## Macaca mulatta LUM (Lumican)

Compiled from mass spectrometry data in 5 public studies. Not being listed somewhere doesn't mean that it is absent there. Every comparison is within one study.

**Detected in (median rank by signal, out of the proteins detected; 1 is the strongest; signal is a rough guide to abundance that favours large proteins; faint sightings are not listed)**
  skin of back	no. 11 of 5300 (1 study)
  carotid artery	no. 13 of 4500 (1 study)
  ovary	no. 18 of 4400 (1 study)
  uterus	no. 19 of 4800 (1 study)
  facial skin	no. 21 of 3400 (1 study)
  aortic arch	no. 27 of 4800 (1 study)
  femoral artery	no. 23 of 3500 (1 study)
  fallopian tube	no. 32 of 6400 (1 study)
  cecum	no. 35 of 6500 (1 study)
  femoral vein	no. 27 of 3300 (1 study)
  lung	no. 42 of 6200 (1 study)
  ileocecum	no. 39 of 5300 (1 study)
  thyroid gland	no. 38 of 5000 (1 study)
  stomach	no. 52 of 6600 (1 study)
  thymus	no. 80 of 6800 (1 study)
  duodenum	no. 94 of 5900 (1 study)
  adrenal gland	no. 140 of 7100 (1 study)
  cerebrospinal fluid	no. 59 of 750 (1 study)
  kidney	no. 240 of 5900 (1 study)
  spleen	no. 280 of 6400 (1 study)
  heart	no. 200 of 3300 (1 study)
  skeletal muscle	no. 200 of 2000 (1 study)
  pancreas	no. 380 of 5300 (1 study)
  liver	no. 560 of 4900 (1 study)
  pituitary gland	no. 680 of 7200 (1 study)
  seminal plasma	no. 360 of 1600 (1 study)
  hypothalamus	no. 3600 of 6100 (1 study)

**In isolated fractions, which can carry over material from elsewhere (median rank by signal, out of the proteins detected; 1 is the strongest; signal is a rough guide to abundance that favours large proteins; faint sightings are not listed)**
  amniotic fluid, depleted of abundant proteins	no. 16 of 1300 (1 study)
  blood plasma, depleted of abundant proteins	no. 80 of 300 (1 study)

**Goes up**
  ovary of female rhesus macaques | elderly (23-27 years) vs juvenile (3 years) | 2.4× (n=4)

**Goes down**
  albumin-depleted amniotic fluid from pregnant rhesus macaques | gestation day 110 vs day 85 | 2.2× (n=7)
  albumin-depleted amniotic fluid from pregnant rhesus macaques | gestation day 135 vs day 85 | 2.9× (n=7)